grd-14 GRounDhog (Hedgehog-like family) in Caenorhabditis elegans

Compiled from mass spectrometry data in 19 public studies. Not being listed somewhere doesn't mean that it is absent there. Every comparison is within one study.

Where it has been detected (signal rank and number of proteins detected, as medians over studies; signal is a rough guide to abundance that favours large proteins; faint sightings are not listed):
  young adult; #860 of 4900 (3 studies, 550 to 2600)
  adult worm; #710 of 2100 (1 study)
  L4 larva; #640 of 1700 (1 study)
  whole organism; #1200 of 3800 (5 studies, 770 to 2400)
  whole animal; #1700 of 4300 (3 studies, 1400 to 2200)
  whole body; #2400 of 5100 (4 studies, 1300 to 3000)
  larva; #2200 of 3300 (1 study)

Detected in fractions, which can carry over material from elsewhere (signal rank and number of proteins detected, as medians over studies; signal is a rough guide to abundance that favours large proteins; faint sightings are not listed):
  whole animal, insoluble fraction; #650 of 3900 (1 study)

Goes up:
  whole daf-2(e1370) mutant Caenorhabditis elegans larvae; L3 larvae (exiting dauer) vs dauer larvae: quantified only in L3 larva (n=3)
  whole 4-day-old adult Caenorhabditis elegans EG1285 unc-47p::GFP GABAergic reporter worms; 200 µg/mL silica nanoparticles vs water mock control: 1.7x (n=6)

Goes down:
  whole adult C. elegans worms; day 15 vs day 1 of adulthood, wild type: 5.7x (n=4)
  1-day-old adult Caenorhabditis elegans sek-1 mutant worms; cisplatin (300 ug/ml, 6 h) vs untreated, in sek-1 mutants: 1.8x (n=4)